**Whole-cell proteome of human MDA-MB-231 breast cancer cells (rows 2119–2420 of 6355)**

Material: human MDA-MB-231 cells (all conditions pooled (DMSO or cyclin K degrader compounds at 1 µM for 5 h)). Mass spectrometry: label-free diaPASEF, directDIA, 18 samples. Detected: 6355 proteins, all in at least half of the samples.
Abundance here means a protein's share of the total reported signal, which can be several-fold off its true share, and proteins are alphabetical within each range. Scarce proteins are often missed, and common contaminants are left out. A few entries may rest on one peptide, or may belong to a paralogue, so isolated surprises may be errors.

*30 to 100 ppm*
AAAS [Q9NRG9]; AASDHPPT [Q9NRN7]; AATF [Q9NY61]; ABCF1 [Q8NE71]; ABHD10 [Q9NUJ1]; ABR [Q12979]; ACAA1 [P09110]; ACACA [Q13085]; ACADVL [P49748]; ACOT9 [Q9Y305]; ACSS3 [Q9H6R3]; ACY1 [Q03154]; ADD3 [Q9UEY8]; ADI1 [Q9BV57]; AFAP1 [Q8N556]; AFAP1L2 [Q8N4X5]; AFTPH [Q6ULP2]; AKAP8 [O43823]; ALAD [P13716]; ALDH3A2 [P51648]; ANAPC7 [Q9UJX3]; AP3S1 [Q92572]; APPL1 [Q9UKG1]; ARAP1 [Q96P48]; ARFGEF1 [Q9Y6D6]; ARFIP2 [P53365]; ARHGAP17 [Q68EM7]; ARHGAP18 [Q8N392].
ARL1 [P40616]; ARL6IP4 [Q66PJ3]; ASF1A [Q9Y294]; ATP5ME [P56385]; ATP5MF [P56134]; ATP5MK [Q96IX5]; AXL [P30530]; BAIAP2 [Q9UQB8]; BBX [Q8WY36]; BET1 [O15155]; BRCC3 [P46736]; BRD2 [P25440]; BYSL [Q13895]; CCDC50 [Q8IVM0]; CCDC86 [Q9H6F5]; CCN2 [P29279]; CCND1 [P24385]; CD82 [P27701]; CDC123 [O75794]; CDCA3 [Q99618]; CEPT1 [Q9Y6K0]; CHMP7 [Q8WUX9]; CHP1 [Q99653]; CHRAC1 [Q9NRG0]; CIAPIN1 [Q6FI81]; CISD2 [Q8N5K1]; CIT [O14578]; CNOT2 [Q9NZN8].
CNPY4 [Q8N129]; COL13A1 [Q5TAT6]; CORO7 [P57737]; CPPED1 [Q9BRF8]; CPSF3 [Q9UKF6]; CPSF4 [O95639]; CRIP2 [P52943]; CTNNBL1 [Q8WYA6]; CTR9 [Q6PD62]; CWC15 [Q9P013]; CYC1 [P08574]; DAP [P51397]; DDX23 [Q9BUQ8]; DDX41 [Q9UJV9]; DDX51 [Q8N8A6]; DERL1 [Q9BUN8]; DHX30 [Q7L2E3]; DHX38 [Q92620]; DIABLO [Q9NR28]; DOCK5 [Q9H7D0]; ECE1 [P42892]; EED [O75530]; EMC1 [Q8N766]; ENY2 [Q9NPA8]; EPM2AIP1 [Q7L775]; ERCC6L [Q2NKX8]; EXOSC10 [Q01780]; EXOSC7 [Q15024].
FAF2 [Q96CS3]; FAH [P16930]; FAM136A [Q96C01]; FASTKD5 [Q7L8L6]; FBXL12 [Q9NXK8]; FKBP1B [P68106]; GALK1 [P51570]; GALNT7 [Q86SF2]; GBP1 [P32455]; GEMIN4 [P57678]; GOLGA2 [Q08379]; GOLPH3 [Q9H4A6]; GSTM2 [P28161]; GTF2A1 [P52655]; GTPBP4 [Q9BZE4]; GYG1 [P46976]; H1-10 [Q92522]; HCN3 [Q9P1Z3]; HEXA [P06865]; HGH1 [Q9BTY7]; HMOX2 [P30519]; HSPA14 [Q0VDF9]; ICAM1 [P05362]; IDH2 [P48735]; IDH3A [P50213]; IDI1 [Q13907]; IFT25 [Q9Y547]; IK [Q13123].
IKBKG [Q9Y6K9]; IRF2BP1 [Q8IU81]; IRGQ [Q8WZA9]; ISOC1 [Q96CN7]; JTB [O76095]; KIF2A [O00139]; KPNA4 [O00629]; LAMB1 [P07942]; LAMC1 [P11047]; LAMTOR3 [Q9UHA4]; LCP1 [P13796]; LIN7C [Q9NUP9]; LRRC8A [Q8IWT6]; LYPLA1 [O75608]; LZIC [Q8WZA0]; MAP1LC3B2/MAP1LC3B [A6NCE7]; MAP7D1 [Q3KQU3]; MAPKAPK3 [Q16644]; MBD3 [O95983]; MEA1 [Q16626]; MICAL2 [O94851]; MORF4L1 [Q9UBU8]; MPZL1 [O95297]; MRPL1 [Q9BYD6]; MRPL16 [Q9NX20]; MRPL49 [Q13405]; MRPS27 [Q92552]; MTA3 [Q9BTC8].
MTCH1 [Q9NZJ7]; MTX2 [O75431]; MZT2A [Q6P582]; NAGK [Q9UJ70]; NCSTN [Q92542]; NDC80 [O14777]; NDRG3 [Q9UGV2]; NDUFA12 [Q9UI09]; NDUFA2 [O43678]; NDUFS8 [O00217]; NECAP1 [Q8NC96]; NEK9 [Q8TD19]; NFKB2 [Q00653]; NIFK [Q9BYG3]; NIPBL [Q6KC79]; NIPSNAP3A [Q9UFN0]; NNT [Q13423]; NOL3 [O60936]; NOL8 [Q76FK4]; NOP10 [Q9NPE3]; NOP14 [P78316]; NOP16 [Q9Y3C1]; NRAS [P01111]; NRBP1 [Q9UHY1]; NUCB1 [Q02818]; NUDCD3 [Q8IVD9]; NUMB [P49757]; NUP153 [P49790].
NUP160 [Q12769]; NUP214 [P35658]; OCIAD1 [Q9NX40]; P3H1 [Q32P28]; PAIP2 [Q9BPZ3]; PAK1IP1 [Q9NWT1]; PAPOLA [P51003]; PATL1 [Q86TB9]; PAXX [Q9BUH6]; PCLAF [Q15004]; PDCL3 [Q9H2J4]; PEG10 [Q86TG7]; PES1 [O00541]; PFN2 [P35080]; PGK2 [P07205]; PHAX [Q9H814]; PHF6 [Q8IWS0]; PIP4K2A [P48426]; PKN1 [Q16512]; PLOD1 [Q02809]; PLS1 [Q14651]; PMVK [Q15126]; POGLUT3 [Q7Z4H8]; POLD2 [P49005]; POLR1G [O15446]; PPFIBP1 [Q86W92]; PPIG [Q13427]; PPM1F [P49593].
PPP1R14B [Q96C90]; PPP1R8 [Q12972]; PRAF2 [O60831]; PRKAG1 [P54619]; PRKRIP1 [Q9H875]; PRNP [P04156]; PRPF3 [O43395]; PRPF31 [Q8WWY3]; PRRC2A [P48634]; PSMB8 [P28062]; PTGR2 [Q8N8N7]; PTRHD1 [Q6GMV3]; PURA [Q00577]; PURB [Q96QR8]; PWP1 [Q13610]; RAB3GAP1 [Q15042]; RAB5B [P61020]; RABGGTB [P53611]; RAP1A [P62834]; RAPH1 [Q70E73]; RBPJ [Q06330]; REEP5 [Q00765]; RELL1 [Q8IUW5]; RFC3 [P40938]; RFC5 [P40937]; RPAP3 [Q9H6T3]; RPL7L1 [Q6DKI1]; RPRD1A [Q96P16].
RPS6KA3 [P51812]; RRP15 [Q9Y3B9]; RRP9 [O43818]; RTCA [O00442]; RTF1 [Q92541]; S100A2 [P29034]; SAP30BP [Q9UHR5]; SCARB2 [Q14108]; SCCPDH [Q8NBX0]; SDF2 [Q99470]; SEC61A1 [P61619]; SELENBP1 [Q13228]; SELENOK [Q9Y6D0]; SETD3 [Q86TU7]; SHC1 [P29353]; SIPA1 [Q96FS4]; SLC25A13 [Q9UJS0]; SLTM [Q9NWH9]; SMAD3 [P84022]; SMAP1 [Q8IYB5]; SMARCA4 [P51532]; SMARCB1 [Q12824]; SMARCC2 [Q8TAQ2]; SMN1 [Q16637]; SNAPIN [O95295]; SPATS2L [Q9NUQ6]; SPCS1 [Q9Y6A9]; SPR [P35270].
SPTLC2 [O15270]; SRPK2 [P78362]; STAMBP [O95630]; STK39 [Q9UEW8]; STT3B [Q8TCJ2]; STUB1 [Q9UNE7]; SUMO1 [P63165]; SYAP1 [Q96A49]; SYMPK [Q92797]; SYNE1 [Q8NF91]; TACC3 [Q9Y6A5]; TBC1D15 [Q8TC07]; TBK1 [Q9UHD2]; TBL1X [O60907]; TDRD9 [Q8NDG6]; THOC2 [Q8NI27]; TIMM9 [Q9Y5J7]; TMCO1 [Q9UM00]; TMX2 [Q9Y320]; TNPO3 [Q9Y5L0]; TNRC6B [Q9UPQ9]; TNS3 [Q68CZ2]; TOLLIP [Q9H0E2]; TOM1 [O60784]; TPRKB [Q9Y3C4]; TRAF1 [Q13077]; TRIP6 [Q15654]; TSC22D1 [Q15714].
TSG101 [Q99816]; TTLL12 [Q14166]; TUBB1 [Q9H4B7]; TUBGCP3 [Q96CW5]; TXNDC9 [O14530]; UBASH3B [Q8TF42]; UBE2G1 [P62253]; UBE3C [Q15386]; UBL5 [Q9BZL1]; UCHL5 [Q9Y5K5]; USP10 [Q14694]; USP7 [Q93009]; UTP20 [O75691]; VKORC1 [Q9BQB6]; VPS25 [Q9BRG1]; VRK1 [Q99986]; WDR36 [Q8NI36]; WDR44 [Q5JSH3]; WDR74 [Q6RFH5]; WDR75 [Q8IWA0]; YLPM1 [P49750]; ZMPSTE24 [O75844].